# ypiF, Uncharacterized protein YpiF, Bacillus subtilis [P54391]

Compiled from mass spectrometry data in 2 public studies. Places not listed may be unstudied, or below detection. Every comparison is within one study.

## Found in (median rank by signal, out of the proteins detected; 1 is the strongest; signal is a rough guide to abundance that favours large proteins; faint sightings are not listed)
- pellicle biofilm — rank 1600 of 2500 (1 study)

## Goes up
- Bacillus subtilis 168 cells grown in LB | transition phase vs late exponential phase, ymcA deletion | quantified only in ΔymcA transition (n=4)
- pellicle biofilm of Bacillus subtilis NCIB 3610 | 20 h vs 8 h of biofilm growth | 2.8× (n=3)
- pellicle biofilm of Bacillus subtilis NCIB 3610 | 32 h vs 8 h of biofilm growth | 3.1× (n=3)